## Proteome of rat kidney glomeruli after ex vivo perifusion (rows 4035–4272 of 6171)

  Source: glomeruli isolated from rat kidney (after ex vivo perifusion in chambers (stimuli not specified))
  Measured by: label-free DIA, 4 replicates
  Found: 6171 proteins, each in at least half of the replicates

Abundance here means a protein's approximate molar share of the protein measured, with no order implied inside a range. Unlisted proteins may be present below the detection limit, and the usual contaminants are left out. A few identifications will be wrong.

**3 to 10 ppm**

| Gene | Protein |
| --- | --- |
| A0JPQ1 | Uncharacterized protein C7orf57 homolog |
| Acbd4 | Acyl-CoA-binding domain-containing protein 4 |
| Acsl4 | Long-chain-fatty-acid--CoA ligase 4 |
| Acsl5 | Long-chain-fatty-acid--CoA ligase 5 |
| Adcy6 | Adenylate cyclase type 6 |
| Akap1 | A-kinase anchor protein 1, mitochondrial |
| Akap8 | A-kinase anchor protein 8 |
| Aldh18a1 | Delta-1-pyrroline-5-carboxylate synthase |
| Amdhd2 | N-acetylglucosamine-6-phosphate deacetylase |
| Ampd2 | AMP deaminase 2 |
| Amph | Amphiphysin |
| Anapc13 | Anaphase-promoting complex subunit 13 |
| Anapc2 | Anaphase-promoting complex subunit 2 |
| Angel2 | Angel homolog 2 |
| Ankrd13a | Ankyrin repeat domain 13a |
| Aqp2 | Aquaporin-2 |
| Arhgef10l | Rho guanine nucleotide exchange factor 10 like |
| Arih1 | RBR-type E3 ubiquitin transferase |
| Asah2 | Neutral ceramidase |
| Asap2 | ArfGAP with SH3 domain, ankyrin repeat and PH domain 2 |
| Atg16l1 | Autophagy related 16-like 1 |
| Atp2c1 | Calcium-transporting ATPase type 2C member 1 |
| Atp8a1 | Phospholipid-transporting ATPase |
| B3glct | Beta 3-glucosyltransferase |
| B9d2 | B9 domain-containing protein 2 |
| Babam1 | BRISC and BRCA1-A complex member 1 |
| Bax | Apoptosis regulator BAX |
| Bcl2 | Apoptosis regulator Bcl-2 |
| Bnip3l | BCL2 interacting protein 3 like |
| Bok | Bcl-2-related ovarian killer protein |
| Brd2 | Bromodomain-containing protein 2 |
| Casc3 | Protein CASC3 |
| Cbx5 | Cbx5 protein |
| Ccdc124 | Coiled-coil domain containing 124 |
| Ccdc127 | Coiled-coil domain-containing protein 127 |
| Ccdc134 | Coiled-coil domain-containing protein 134 |
| Ccdc141 | Coiled-coil domain-containing protein 141 |
| Ccnyl1 | Cyclin Y-like 1 |
| Cdk9 | Cyclin-dependent kinase 9 |
| Cetn3 | Centrin 3 |
| Cfdp1 | Craniofacial development protein 1 |
| Clcnkb | Chloride channel protein ClC-Kb |
| Cnbp | CCHC-type zinc finger nucleic acid binding protein |
| Cnot11 | CCR4-NOT transcription complex subunit 11 |
| Col15a1 | Collagen type XV alpha 1 chain |
| Commd3 | COMM domain-containing protein 3 |
| Crnkl1 | Crooked neck-like protein 1 |
| Ctdspl | protein-serine/threonine phosphatase |
| Cul4b | Cullin 4B |
| Cyp2d4 | Cytochrome P450 2D4 |
| Cyp4b1 | Cytochrome P450 4B1 |
| Dcaf7 | DDB1 and CUL4 associated factor 7 |
| Dcaf8 | DDB1- and CUL4-associated factor 8 |
| Dennd2d | DENN domain containing 2D |
| Dennd4c | DENN domain containing 4C |
| Dhx16 | RNA helicase |
| Diaph2 | Diaphanous-related formin 2 |
| Dis3 | DIS3 homolog, exosome endoribonuclease and 3'-5' exoribonuclease |
| Dis3l2 | DIS3-like exonuclease 2 |
| Dnajb2 | DnaJ heat shock protein family (Hsp40) member B2 |
| Dock9 | Dedicator of cytokinesis protein 9 |
| Dpp8 | dipeptidyl-peptidase IV |
| Dus3l | tRNA-dihydrouridine(47) synthase [NAD(P)(+)]-like |
| Ecscr | Endothelial cell surface expressed chemotaxis and apoptosis regulator |
| Efl1 | Elongation factor like GTPase 1 |
| Elac2 | Zinc phosphodiesterase ELAC protein 2 |
| Engase | mannosyl-glycoprotein endo-beta-N-acetylglucosaminidase |
| Enpp5 | Ectonucleotide pyrophosphatase/phosphodiesterase family member 5 |
| Ephb2 | receptor protein-tyrosine kinase |
| Epx | Eosinophil peroxidase |
| Evl | Ena/VASP-like protein |
| Exoc6 | Exocyst complex component 6 |
| Fads2 | Acyl-CoA 6-desaturase |
| Fam171a1 | Family with sequence similarity 171, member A1 |
| Fam76b | Protein FAM76B |
| Ferry3 | FERRY endosomal RAB5 effector complex subunit 3 |
| Fndc3a | Fibronectin type III domain containing 3a |
| Galnt10 | Polypeptide N-acetylgalactosaminyltransferase 10 |
| Gca | Grancalcin |
| Get1 | Guided entry of tail-anchored proteins factor 1 |
| Git2 | ARF GTPase-activating protein GIT2 |
| Gja1 | Gap junction alpha-1 protein |
| Gne | Bifunctional UDP-N-acetylglucosamine 2-epimerase/N-acetylmannosamine kinase |
| Gnl2 | Nucleolar GTP-binding protein 2 |
| Gorasp1 | Golgi reassembly-stacking protein 1 |
| Gtf3c5 | General transcription factor IIIC subunit 5 |
| Gys1 | Glycogen [starch] synthase, muscle |
| Hcfc2 | Host cell factor 2 |
| Hexim1 | Protein HEXIM1 |
| Hspa14 | Heat shock 70 kDa protein 14 |
| Icmt | Protein-S-isoprenylcysteine O-methyltransferase |
| Ifitm2 | Interferon induced transmembrane protein 2 |
| Igf1r | Insulin-like growth factor 1 receptor |
| Igfbp5 | Insulin-like growth factor-binding protein 5 |
| Immp1l | Mitochondrial inner membrane protease subunit |
| Ipo5 | Importin 5 |
| Itga2b | Integrin subunit alpha 2b |
| Kat7 | Histone acetyltransferase KAT7 |
| Kcna10 | Potassium voltage-gated channel subfamily A member 10 |
| Kcnj10 | ATP-sensitive inward rectifier potassium channel 10 |
| Lancl2 | LanC lantibiotic synthetase component C-like 2 (Bacterial) |
| Larp1 | La ribonucleoprotein 1, translational regulator |
| Ldah | Lipid droplet-associated hydrolase |
| Lgals8 | Galectin-8 |
| Lig3 | DNA ligase |
| Limd1 | LIM domain-containing protein 1 |
| Lnpk | Endoplasmic reticulum junction formation protein lunapark |
| Lpgat1 | Lysophosphatidylglycerol acyltransferase 1 |
| Lsm14a | LSM14A mRNA processing body assembly factor |
| Ltbp3 | Latent transforming growth factor beta binding protein 3 |
| Lyar | Cell growth-regulating nucleolar protein |
| Map4k2 | Mitogen-activated protein kinase kinase kinase kinase |
| Masp2 | Mannan-binding lectin serine protease 2 |
| Mcf2l | Guanine nucleotide exchange factor DBS |
| Mdfic | MyoD family inhibitor domain containing |
| Mfap1al1 | Similar to microfibrillar-associated protein 1 |
| Mfsd5 | Molybdate-anion transporter |
| Morf4l1 | Mortality factor 4-like protein 1 |
| Mt-atp6 | ATP synthase F(0) complex subunit a |
| Mtmr6 | Phosphatidylinositol-3,5-bisphosphate 3-phosphatase MTMR6 |
| Mtmr9 | Myotubularin related protein 9 |
| Mtss2 | MTSS I-BAR domain containing 2 |
| Myo5a | Unconventional myosin-Va |
| Myo5c | Myosin VC |
| Nasp | Nuclear autoantigenic sperm protein |
| Nelfb | Negative elongation factor complex member B |
| Nfat5 | Nuclear factor of activated T-cells 5 |
| Nfia | Nuclear factor 1 A-type |
| Nipbl | Nipped-B protein |
| Nmt1 | Glycylpeptide N-tetradecanoyltransferase 1 |
| Nop2 | NOP2 nucleolar protein |
| Nr2f2 | COUP transcription factor 2 |
| Nrgn | Neurogranin |
| Nub1 | Negative regulator of ubiquitin-like proteins 1 |
| Nubp1 | Cytosolic Fe-S cluster assembly factor NUBP1 |
| Nudt16l1 | Nudix hydrolase 16 like 1 |
| Obp3 | Alpha-2u globulin PGCL4 |
| Osbpl1a | Oxysterol-binding protein-related protein 1 |
| Osbpl5 | Oxysterol-binding protein |
| Pacc1 | Proton-activated chloride channel |
| Pald1 | Paladin |
| Paqr5 | Progestin and adipoQ receptor family member 5 |
| Pgpep1 | Pyroglutamyl-peptidase 1 |
| Pgs1 | CDP-diacylglycerol--glycerol-3-phosphate 3-phosphatidyltransferase |
| Phf2 | PHD finger protein 2 |
| Pik3ap1 | Phosphoinositide-3-kinase adaptor protein 1 |
| Pik3r4 | Phosphoinositide 3-kinase regulatory subunit 4 |
| Plcl1 | Inactive phospholipase C-like protein 1 |
| Pld1 | Phospholipase D1 |
| Plekha5 | Pleckstrin homology domain containing A5 |
| Plxnb1 | Plexin B1 |
| Ppp1r9a | Neurabin-1 |
| Ppp4r3a | SMEK homolog 1 |
| Prkd2 | Serine/threonine-protein kinase D2 |
| Prp4k | Serine/threonine-protein kinase PRP4 homolog |
| Prr15 | Proline rich 15 |
| Prrc2a | Protein PRRC2A |
| Rab27b | Ras-related protein Rab-27B |
| Rab3a | Ras-related protein Rab-3A |
| Rab3d | GTP-binding protein Rab-3D |
| Rab43 | Ras-related protein Rab-43 |
| Rabgap1l | RAB GTPase activating protein 1-like |
| Rasa2 | Ras GTPase-activating protein 2 |
| Rasal2 | RAS protein activator like 2 |
| Rasgrp2 | RAS guanyl-releasing protein 2 |
| Rbm34 | RNA-binding protein 34 |
| Rbms2 | RNA binding motif, single stranded interacting protein 2 |
| Rbmx | RNA-binding motif protein, X chromosome |
| Rbx1 | cullin-RING-type E3 NEDD8 transferase |
| Rdh10 | Retinol dehydrogenase 10 |
| Relch | RAB11 binding and LisH domain, coiled-coil and HEAT repeat containing |
| Rfc5 | Replication factor C subunit 5 |
| Rilpl1 | RILP-like protein 1 |
| Ring1 | E3 ubiquitin-protein ligase RING1 |
| Rint1 | RAD50 interactor 1 |
| Rnf40 | E3 ubiquitin-protein ligase BRE1B |
| Rnf5 | E3 ubiquitin-protein ligase RNF5 |
| Ro60 | Ro60, Y RNA binding protein |
| Rogdi | Protein rogdi homolog |
| Rpa1 | Replication protein A subunit |
| Rpusd4 | Pseudouridylate synthase RPUSD4, mitochondrial |
| Rwdd1 | RWD domain-containing protein 1 |
| Scarf1 | Scavenger receptor class F, member 1 |
| Scrn3 | Secernin 3 |
| Sh3tc1 | SH3 domain and tetratricopeptide repeats 1 |
| Sipa1l1 | Signal-induced proliferation-associated 1-like protein 1 |
| Slc16a7 | Monocarboxylate transporter 2 |
| Slc2a1 | Solute carrier family 2, facilitated glucose transporter member 1 |
| Slc35b3 | Adenosine 3'-phospho 5'-phosphosulfate transporter 2 |
| Slc6a20b | Transporter |
| Slc9a1 | Sodium/hydrogen exchanger 1 |
| Smad3 | Mothers against decapentaplegic homolog 3 |
| Smad5 | Mothers against decapentaplegic homolog 5 |
| Smarcc1 | SWI/SNF related, matrix associated, actin dependent regulator of chromatin, subfamily c, member 1 |
| Smim26 | Small integral membrane protein 26 |
| Smurf2 | E3 ubiquitin-protein ligase |
| Srbd1 | S1 RNA binding domain 1 |
| Srgap2 | SLIT-ROBO Rho GTPase-activating protein 2 |
| Srsf11 | Serine and arginine rich splicing factor 11 |
| Stat2 | Signal transducer and activator of transcription |
| Sult1a1 | Sulfotransferase 1A1 |
| Surf6 | Surfeit 6 |
| Syne1 | Spectrin repeat containing nuclear envelope protein 1 |
| Tab1 | TGF-beta activated kinase 1/MAP3K7 binding protein 1 |
| Taf15 | TATA-box binding protein associated factor 15 |
| Tamalin | General receptor for phosphoinositides 1-associated scaffold protein |
| Tbc1d22a | TBC1 domain family, member 22a |
| Tbc1d2b | TBC1 domain family, member 2B |
| Tfip11 | Tuftelin-interacting protein 11 |
| Thoc2 | THO complex subunit 2 |
| Tmem135 | Transmembrane protein 135 |
| Tmem204 | Transmembrane protein 204 |
| Tmem222 | Transmembrane protein 222 |
| Tmem259 | Transmembrane protein 259 |
| Tnfaip8 | Tumor necrosis factor alpha-induced protein 8 |
| Tprg1l | Tumor protein p63-regulated gene 1-like protein |
| Trappc11 | Trafficking protein particle complex subunit 11 |
| Trip11 | Thyroid hormone receptor interactor 11 |
| Trpm4 | Transient receptor potential cation channel subfamily M member 4 |
| Ttc38 | Tetratricopeptide repeat protein 38 |
| Tuba1c | Tubulin alpha-1C chain |
| Tubb6 | Tubulin beta chain |
| Tulp3 | Tubby-like protein |
| Tut7 | Terminal uridylyl transferase 7 |
| Ubac2 | UBA domain containing 2 |
| Ube2h | E2 ubiquitin-conjugating enzyme |
| Ube2j1 | E2 ubiquitin-conjugating enzyme |
| Unc119 | Protein unc-119 homolog A |
| Usp19 | Ubiquitin carboxyl-terminal hydrolase 19 |
| Vipas39 | Spermatogenesis-defective protein 39 homolog |
| Vps18 | Vacuolar protein sorting-associated protein 18 homolog |
| Vps39 | VPS39 subunit of HOPS complex |
| Xab2 | Pre-mRNA-splicing factor SYF1 |
| Yipf2 | Protein YIPF2 |
| Zc3h14 | Zinc finger CCCH domain-containing protein 14 |
| Zdhhc14 | Palmitoyltransferase |
| Zfp706 | Zinc finger protein 706 |
| Zfr | Zinc finger RNA-binding protein |